== CELE_T16G1.7 (CHK kinase-like domain-containing protein) in Caenorhabditis elegans ==

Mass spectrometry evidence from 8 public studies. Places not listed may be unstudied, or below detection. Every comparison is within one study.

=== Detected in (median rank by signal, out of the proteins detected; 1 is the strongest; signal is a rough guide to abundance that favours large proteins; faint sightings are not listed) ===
- young adult | rank 1700 of 4900 (1 study)
- whole organism | rank 2100 of 5200 (2 studies, 1300 to 2900)
- dauer larva | rank 2100 of 3100 (1 study)
- whole body | rank 3000 of 5000 (2 studies, 2600 to 3400)

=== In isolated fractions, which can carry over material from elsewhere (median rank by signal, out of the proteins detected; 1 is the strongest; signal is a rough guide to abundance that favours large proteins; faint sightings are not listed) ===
- whole-animal lysate, soluble fraction | rank 1100 of 4000 (1 study)

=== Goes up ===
- insoluble fraction of lysate from non-synchronized hsp-17 deletion Caenorhabditis elegans heated at 37 °C; added Sip1 vs no added chaperone: 19-fold (n=4)
- whole adult Caenorhabditis elegans worms fed E. coli HT115; adult day 12 vs adult day 2, both control RNAi: 3.6-fold (n=5)
- whole wild-type Caenorhabditis elegans worms grown on E. coli; metformin (100 mM) vs untreated, in wild-type worms: 1.7-fold (n=3)

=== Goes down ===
- soluble fraction of lysate from non-synchronized hsp-17 deletion Caenorhabditis elegans heated at 37 °C; added Sip1 vs no added chaperone: 1.9-fold (n=4)
- insoluble fraction of lysate from non-synchronized hsp-17 deletion Caenorhabditis elegans heated at 37 °C; added Hsp16.2 vs no added chaperone: quantified only in lysate alone (n=4)
- whole adult Caenorhabditis elegans worms fed E. coli HT115; tif-1A RNAi vs control RNAi at adult day 12: 1.5-fold (n=5)
- whole adult Caenorhabditis elegans worms fed E. coli HT115; ncl-1 RNAi vs control RNAi at adult day 12: 1.6-fold (n=5)

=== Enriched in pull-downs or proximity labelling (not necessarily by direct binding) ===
- antiserum co-immunoprecipitations from lysate of mixed-stage Caenorhabditis elegans worms; Sip1 pull-down vs pre-immune serum control, at 37 °C: quantified only in Sip1 37 °C (n=3)
- antiserum co-immunoprecipitations from lysate of mixed-stage Caenorhabditis elegans worms; Hsp16.2 pull-down vs pre-immune serum control, at 37 °C: quantified only in Hsp16.2 37 °C (n=3)